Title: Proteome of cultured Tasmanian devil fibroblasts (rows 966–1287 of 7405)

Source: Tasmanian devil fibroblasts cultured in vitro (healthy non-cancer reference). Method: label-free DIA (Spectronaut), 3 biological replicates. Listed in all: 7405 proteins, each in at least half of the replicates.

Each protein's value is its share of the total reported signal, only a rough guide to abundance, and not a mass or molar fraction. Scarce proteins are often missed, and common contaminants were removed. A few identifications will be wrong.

gene_name	name	abundance (%)
LOC100917353	ATP binding cassette subfamily B member 1	0.013
SNX1	Sorting nexin 1	0.013
ACO1	Aconitase 1	0.013
TJP2	Tight junction protein ZO-2	0.013
HARS1	Histidine--tRNA ligase, cytoplasmic	0.013
ECHDC2	Enoyl-CoA hydratase domain containing 2	0.013
SRM	Spermidine synthase	0.013
CSNK2A1	Protein kinase domain-containing protein	0.013
PSMD1	26S proteasome non-ATPase regulatory subunit 1	0.013
SNRPG	Small nuclear ribonucleoprotein G	0.013
ATP5IF1	ATPase inhibitor, mitochondrial	0.013
A0A7N4P7F2	UBC core domain-containing protein	0.012
A2M	Alpha-2-macroglobulin	0.012
UBL4A	Ubiquitin-like protein 4A	0.012
UGP2	UTP--glucose-1-phosphate uridylyltransferase	0.012
DDX21	RNA helicase	0.012
UAP1	UDP-N-acetylglucosamine pyrophosphorylase 1	0.012
NDUFS3	NADH dehydrogenase [ubiquinone] iron-sulfur protein 3, mitochondrial	0.012
LOC100934572	RNA helicase	0.012
PFDN6	Prefoldin subunit 6	0.012
VPS4B	vesicle-fusing ATPase	0.012
LSM4	U6 snRNA-associated Sm-like protein LSm4	0.012
GFAP	Glial fibrillary acidic protein	0.012
LOC100920101	Acidic leucine-rich nuclear phosphoprotein 32 family member	0.012
NPC2	NPC intracellular cholesterol transporter 2	0.012
PTBP3	Polypyrimidine tract binding protein 3	0.012
ATP5MG	ATP synthase subunit	0.012
DNAJC3	DnaJ heat shock protein family (Hsp40) member C3	0.012
RPL7L1	Ribosomal protein L7 like 1	0.012
UTRN	Utrophin	0.012
ACSL3	Acyl-CoA synthetase long chain family member 3	0.012
LPCAT3	Lysophosphatidylcholine acyltransferase 3	0.012
LOC100931911	Death domain-containing protein	0.012
PFDN1	Prefoldin subunit 1	0.012
KRT8	Keratin 8	0.012
FMNL1	Formin like 1	0.012
TMX1	Thioredoxin domain-containing protein	0.012
RRAS	RAS related	0.012
UBE2V2	Ubiquitin conjugating enzyme E2 V2	0.012
MPC2	Mitochondrial pyruvate carrier	0.012
AP3B1	AP-3 complex subunit beta	0.012
LOC100923174	Heat shock protein family A (Hsp70) member 1 like	0.012
LOC100925494	Scaffold attachment factor B	0.012
KPNA6	Importin subunit alpha	0.012
ALDH3B1	Aldehyde dehydrogenase	0.012
BAG6	BCL2-associated athanogene 6	0.012
EIF3K	Eukaryotic translation initiation factor 3 subunit K	0.012
GAR1	H/ACA ribonucleoprotein complex subunit	0.012
ENDOD1	Endonuclease domain containing 1	0.012
ACSL4	AMP-dependent synthetase/ligase domain-containing protein	0.012
ATP1B1	Sodium/potassium-transporting ATPase subunit beta	0.012
LIPA	AB hydrolase-1 domain-containing protein	0.012
PGM2	Phosphoglucomutase 2	0.012
SNRPE	Small nuclear ribonucleoprotein E	0.012
NCLN	BOS complex subunit NCLN	0.012
VPS29	Vacuolar protein sorting-associated protein 29	0.012
MACF1	Microtubule actin crosslinking factor 1	0.012
ALDH1L2	10-formyltetrahydrofolate dehydrogenase	0.012
SEC24C	SEC24 homolog C, COPII coat complex component	0.012
RBM8A	RNA-binding protein 8A	0.012
LRPPRC	Leucine rich pentatricopeptide repeat containing	0.012
TUBA8	Tubulin alpha chain	0.012
PEA15	Astrocytic phosphoprotein PEA-15	0.012
VASP	Vasodilator stimulated phosphoprotein	0.012
COLGALT1	Collagen beta(1-O)galactosyltransferase 1	0.012
LOC100916549	RRM domain-containing protein	0.012
PALM2AKAP2	A-kinase anchor protein 2 C-terminal domain-containing protein	0.012
PAPSS1	3'-phosphoadenosine 5'-phosphosulfate synthase 1	0.012
RPS27A	Ubiquitin-ribosomal protein eS31 fusion protein	0.012
DHX15	RNA helicase	0.012
MAPK3	Mitogen-activated protein kinase	0.012
GLG1	Golgi apparatus protein 1	0.012
NIT1	Nitrilase 1	0.012
SUN2	Sad1 and UNC84 domain containing 2	0.012
CAPNS1	Calpain small subunit 1	0.012
OTUB1	ubiquitinyl hydrolase 1	0.011
POFUT2	GDP-fucose protein O-fucosyltransferase 2	0.011
DNAJC10	DnaJ homolog subfamily C member 10	0.011
SLC16A1	Solute carrier family 16 member 1	0.011
LOC100933747	NADPH--cytochrome P450 reductase	0.011
STK38L	Serine/threonine kinase 38 like	0.011
HSD17B12	Hydroxysteroid 17-beta dehydrogenase 12	0.011
GOLIM4	Golgi integral membrane protein 4	0.011
NPTN	Neuroplastin	0.011
LYPLA1	palmitoyl-protein hydrolase	0.011
SF3B1	Splicing factor 3b subunit 1	0.011
LETM1	Mitochondrial proton/calcium exchanger protein	0.011
MLEC	Malectin	0.011
SGTA	SGTA homodimerisation domain-containing protein	0.011
SOD2	Superoxide dismutase	0.011
TNKS1BP1	Tankyrase 1-binding protein C-terminal domain-containing protein	0.011
GUSB	Beta-glucuronidase	0.011
NEK7	NIMA related kinase 7	0.011
DYNLRB2	Dynein light chain roadblock-type 2	0.011
VDAC3	Voltage dependent anion channel 3	0.011
CRKL	CRK like proto-oncogene, adaptor protein	0.011
AP2S1	AP-2 complex subunit sigma	0.011
DNAJA2	DnaJ heat shock protein family (Hsp40) member A2	0.011
PPP2R5C	Serine/threonine-protein phosphatase 2A 56 kDa regulatory subunit	0.011
RAB34	RAB34, member RAS oncogene family	0.011
SYVN1	RING-type domain-containing protein	0.011
GLRX3	Glutaredoxin 3	0.011
FH	Fumarate hydratase, mitochondrial	0.011
GLOD4	Glyoxalase domain containing 4	0.011
HNRNPR	Heterogeneous nuclear ribonucleoprotein R	0.011
ENAH	ENAH actin regulator	0.011
CD44	CD44 antigen	0.011
ILF2	Interleukin enhancer binding factor 2	0.011
CAPZA2	F-actin-capping protein subunit alpha	0.011
SERPINE1	Serpin family E member 1	0.011
GLS	glutaminase	0.011
DNM3	dynamin GTPase	0.011
REXO2	RNA exonuclease 2	0.011
DHRS7	Dehydrogenase/reductase 7	0.011
SF1	Splicing factor 1	0.011
CARS1	cysteine--tRNA ligase	0.011
ADH5	S-(hydroxymethyl)glutathione dehydrogenase	0.011
INPP5K	phosphoinositide 5-phosphatase	0.011
EMC2	ER membrane protein complex subunit 2	0.011
RTRAF	RNA transcription, translation and transport factor protein	0.011
COL6A3	Collagen type VI alpha 3 chain	0.011
PPP2R5D	Serine/threonine-protein phosphatase 2A 56 kDa regulatory subunit	0.011
PDGFRB	receptor protein-tyrosine kinase	0.011
CBFB	Core-binding factor subunit beta	0.011
HSD17B4	Hydroxysteroid 17-beta dehydrogenase 4	0.011
PYGM	Alpha-1,4 glucan phosphorylase	0.011
TSN	Translin	0.011
VBP1	Prefoldin subunit 3	0.011
IDE	Insulin degrading enzyme	0.011
MTAP	S-methyl-5'-thioadenosine phosphorylase	0.011
CHMP2A	Charged multivesicular body protein 2A	0.011
UFM1	Ubiquitin-fold modifier 1	0.011
PFAS	phosphoribosylformylglycinamidine synthase	0.011
CUTA	CutA divalent cation tolerance homolog	0.011
SELENOF	Selenoprotein F	0.011
TMX3	Thioredoxin related transmembrane protein 3	0.011
PDLIM1	PDZ and LIM domain 1	0.011
ADD1	Adducin 1	0.011
AACS	Acetoacetyl-CoA synthetase	0.011
SLC25A12	Solute carrier family 25 member 12	0.011
HNRNPA0	RRM domain-containing protein	0.011
HDGFL2	PWWP domain-containing protein	0.011
G3W761	Endoplasmic reticulum resident protein 29	0.011
VAPB	VAMP associated protein B and C	0.011
TSEN34	tRNA-splicing endonuclease subunit Sen34	0.011
CEP350	Centrosomal protein 350	0.011
CNP	2',3'-cyclic-nucleotide 3'-phosphodiesterase	0.011
FHL1	Four and a half LIM domains 1	0.011
RNMT	mRNA cap guanine-N7 methyltransferase	0.01
MTDH	Metadherin	0.01
SF3B2	SAP domain-containing protein	0.01
LOC100935198	DnaJ heat shock protein family (Hsp40) member A1	0.01
EDEM3	alpha-1,2-Mannosidase	0.01
SNRPD1	Small nuclear ribonucleoprotein Sm D1	0.01
FAM114A1	Family with sequence similarity 114 member A1	0.01
COX2	Cytochrome c oxidase subunit 2	0.01
CYRIB	CYFIP related Rac1 interactor B	0.01
RPL22L1	Ribosomal protein L22 like 1	0.01
SFXN5	FIP-RBD domain-containing protein	0.01
PCK2	phosphoenolpyruvate carboxykinase (GTP)	0.01
AK3	GTP:AMP phosphotransferase AK3, mitochondrial	0.01
SRSF10	Serine and arginine rich splicing factor 10	0.01
RAVER1	Ribonucleoprotein, PTB binding 1	0.01
LOC100919989	Cytochrome c oxidase subunit 5B, mitochondrial	0.01
ARHGEF1	Rho guanine nucleotide exchange factor 1	0.01
ZWILCH	Protein zwilch	0.01
PABPC4	Polyadenylate-binding protein	0.01
NDUFV1	NADH dehydrogenase [ubiquinone] flavoprotein 1, mitochondrial	0.01
WLS	Wnt ligand secretion mediator	0.01
NUP205	Nucleoporin 205	0.01
LSM14A	LSM14A mRNA processing body assembly factor	0.01
NDUFA13	NADH dehydrogenase [ubiquinone] 1 alpha subcomplex subunit 13	0.01
FAF2	Fas associated factor family member 2	0.01
UBQLN1	Ubiquilin 1	0.01
AP1M1	AP-1 complex subunit mu-1	0.01
SAMM50	SAMM50 sorting and assembly machinery component	0.01
SNX12	PX domain-containing protein	0.01
PRMT5	Protein arginine N-methyltransferase 5	0.01
MARCKSL1	MARCKS like 1	0.01
CLGN	Calmegin	0.01
NDUFS2	NADH dehydrogenase [ubiquinone] iron-sulfur protein 2, mitochondrial	0.01
UBXN1	UBX domain protein 1	0.01
ARHGAP1	Rho GTPase activating protein 1	0.01
CKB	creatine kinase	0.01
TRIP12	E3 ubiquitin-protein ligase	0.01
XPO1	Exportin 1	0.01
IPO4	Importin 4	0.01
NAP1L4	Nucleosome assembly protein 1 like 4	0.01
PRPS2	ribose-phosphate diphosphokinase	0.01
NUP210	BIG2 domain-containing protein	0.01
SRP14	Signal recognition particle 14 kDa protein	0.01
PSMD5	26S proteasome non-ATPase regulatory subunit 5	0.01
AIP	peptidylprolyl isomerase	0.01
TARDBP	TAR DNA-binding protein 43	0.01
SLC25A29	Solute carrier family 25 member 29	0.0099
TOP2B	DNA topoisomerase 2	0.0099
PTGFRN	Prostaglandin F2 receptor inhibitor	0.0099
LOC100928233	Enoyl reductase (ER) domain-containing protein	0.0099
EIF3J	Eukaryotic translation initiation factor 3 subunit J	0.0099
COL6A1	Collagen type VI alpha 1 chain	0.0099
NDUFB10	NADH dehydrogenase [ubiquinone] 1 beta subcomplex subunit 10	0.0099
TMEM214	Transmembrane protein 214	0.0099
PARVA	Parvin alpha	0.0099
RAB3GAP2	RAB3 GTPase activating non-catalytic protein subunit 2	0.0098
ZC3H15	Zinc finger CCCH domain-containing protein 15	0.0098
ANP32B	Acidic leucine-rich nuclear phosphoprotein 32 family member	0.0098
ASAH1	ceramidase	0.0098
THRAP3	Thyroid hormone receptor associated protein 3	0.0098
RAB13	RAB13, member RAS oncogene family	0.0098
PUF60	Poly(U)-binding-splicing factor PUF60	0.0098
ESD	S-formylglutathione hydrolase	0.0097
MTPN	Myotrophin	0.0097
DDAH1	dimethylargininase	0.0097
RBMS1	RNA binding motif single stranded interacting protein 1	0.0097
MARS1	Methionine--tRNA ligase, cytoplasmic	0.0097
PHRF1	PHD and ring finger domains 1	0.0097
YKT6	YKT6 v-SNARE homolog	0.0097
G3W0E4	Acyl-CoA dehydrogenase/oxidase C-terminal domain-containing protein	0.0097
COL5A2	Collagen type V alpha 2 chain	0.0097
LOC100930609	DJ-1/PfpI domain-containing protein	0.0097
GPX1	Glutathione peroxidase	0.0097
GSK3B	[tau protein] kinase	0.0096
NOP58	NOP58 ribonucleoprotein	0.0096
LIMS1	LIM and senescent cell antigen-like-containing domain protein	0.0096
ANKFY1	Ankyrin repeat and FYVE domain containing 1	0.0096
PSMB4	Proteasome subunit beta	0.0096
FXR2	FMR1 autosomal homolog 2	0.0096
XPNPEP1	X-prolyl aminopeptidase 1	0.0096
COX5A	Cytochrome c oxidase subunit 5A, mitochondrial	0.0096
PDCD6IP	BRO1 domain-containing protein	0.0096
CHD4	DNA helicase	0.0096
ATP5MF	ATP synthase subunit f, mitochondrial	0.0096
LARP1	La ribonucleoprotein 1, translational regulator	0.0095
HAUS5	HAUS augmin like complex subunit 5	0.0095
COL5A1	Collagen type V alpha 1 chain	0.0095
SMARCC1	SWI/SNF related, matrix associated, actin dependent regulator of chromatin subfamily c member 1	0.0095
LIMCH1	LIM zinc-binding domain-containing protein	0.0095
TM9SF4	Transmembrane 9 superfamily member	0.0095
UFSP2	UFM1 specific peptidase 2	0.0094
RANGAP1	Ran GTPase activating protein 1	0.0094
ME2	Malic enzyme 2	0.0094
MAP2K4	Mitogen-activated protein kinase kinase 4	0.0094
HSDL2	Hydroxysteroid dehydrogenase like 2	0.0094
RAB21	Ras-related protein Rab-21	0.0094
NIPSNAP2	NIPSNAP domain-containing protein	0.0094
PPP1R12A	Protein phosphatase 1 regulatory subunit	0.0094
TMEM9B	TMEM9 domain family member B	0.0094
SNRNP200	Activating signal cointegrator 1 complex subunit 3	0.0094
DDX6	RNA helicase	0.0094
RPA1	Replication protein A subunit	0.0094
LOC105751110	U1 small nuclear ribonucleoprotein C	0.0093
PRPF8	Pre-mRNA processing factor 8	0.0093
AGPS	Alkylglycerone-phosphate synthase	0.0093
ERLIN2	Erlin	0.0092
LOC100922461	Cytochrome c oxidase subunit 6B1	0.0092
TOMM70	Translocase of outer mitochondrial membrane 70	0.0092
RRM1	Ribonucleoside-diphosphate reductase	0.0092
FSD1	Fibronectin type III and SPRY domain containing 1	0.0092
NAA15	N-alpha-acetyltransferase 15, NatA auxiliary subunit	0.0092
SEC11C	Signal peptidase complex catalytic subunit SEC11	0.0091
CLU	Clusterin	0.0091
PSMD4	26S proteasome non-ATPase regulatory subunit 4	0.0091
SEC24D	SEC24 homolog D, COPII coat complex component	0.0091
DYNC1LI1	Dynein light intermediate chain	0.0091
PPP6R3	Protein phosphatase 6 regulatory subunit 3	0.009
PPP2R1B	Protein phosphatase 2 scaffold subunit Abeta	0.009
ROCK1	Rho-associated protein kinase	0.009
BLVRB	Biliverdin reductase B	0.009
NMT1	Glycylpeptide N-tetradecanoyltransferase	0.009
GALNT1	Polypeptide N-acetylgalactosaminyltransferase	0.009
SCO1	Synthesis of cytochrome C oxidase 1	0.009
SNRPA	U1 small nuclear ribonucleoprotein A	0.009
ACAA1	Ubiquitin-like domain-containing protein	0.009
ARF6	ADP-ribosylation factor 6	0.009
ENO2	phosphopyruvate hydratase	0.0089
SUCLG2	Succinate--CoA ligase	0.0089
UQCRB	Cytochrome b-c1 complex subunit 7	0.0089
MCM7	DNA replication licensing factor MCM7	0.0089
PLA2G4A	Phospholipase A2	0.0089
BIN1	Bridging integrator 1	0.0088
TJP1	Tight junction protein 1	0.0088
SHC4	SHC adaptor protein 4	0.0088
PIN1	Peptidyl-prolyl cis-trans isomerase	0.0088
ALDH9A1	Aldehyde dehydrogenase domain-containing protein	0.0088
PGM3	Phosphoacetylglucosamine mutase	0.0088
EEF1E1	Eukaryotic translation elongation factor 1 epsilon 1	0.0088
DPYD	Dihydropyrimidine dehydrogenase	0.0088
EDC4	Enhancer of mRNA-decapping protein 4	0.0088
LOC100923960	Complement C4 gamma chain	0.0088
PSMB7	Proteasome subunit beta	0.0088
SHMT1	Serine hydroxymethyltransferase	0.0087
SRP54	Signal recognition particle 54 kDa protein	0.0087
HNRNPUL2	Heterogeneous nuclear ribonucleoprotein U like 2	0.0087
PAXBP1	PAX3 and PAX7 binding protein 1	0.0087
PTGS1	EGF-like domain-containing protein	0.0087
SRP68	Signal recognition particle subunit SRP68	0.0087
CPOX	coproporphyrinogen oxidase	0.0087
NMT2	Glycylpeptide N-tetradecanoyltransferase	0.0087
COPS4	COP9 signalosome complex subunit 4	0.0087
NANS	AFP-like domain-containing protein	0.0087
SRP72	Signal recognition particle subunit SRP72	0.0087
ERAP1	Endoplasmic reticulum aminopeptidase 1	0.0087
PYCR1	Pyrroline-5-carboxylate reductase	0.0086
CDV3	CDV3 homolog	0.0086
UPRT	Uracil phosphoribosyltransferase homolog	0.0086
GCDH	Glutaryl-CoA dehydrogenase	0.0086
FLII	FLII actin remodeling protein	0.0086
APRT	Adenine phosphoribosyltransferase	0.0086
A0A7N4P8I4	Glutamine amidotransferase type-2 domain-containing protein	0.0086
A0A7N4PH42	V-SNARE coiled-coil homology domain-containing protein	0.0086
GORASP1	PDZ GRASP-type domain-containing protein	0.0086
MERTK	receptor protein-tyrosine kinase	0.0086
MYO1D	Myosin ID	0.0085
A0A7N4PY32	Slingshot protein phosphatase 3	0.0085
SART3	Spliceosome associated factor 3, U4/U6 recycling protein	0.0085
NUP155	Nucleoporin 155	0.0085
M6PR	Mannose-6-phosphate receptor, cation dependent	0.0085
ACADSB	Acyl-CoA dehydrogenase short/branched chain	0.0085
UBA5	Ubiquitin-like modifier-activating enzyme 5	0.0085
TCEA1	Transcription elongation factor	0.0085
GPAT3	Glycerol-3-phosphate acyltransferase 3	0.0085
MCM3	DNA replication licensing factor MCM3	0.0085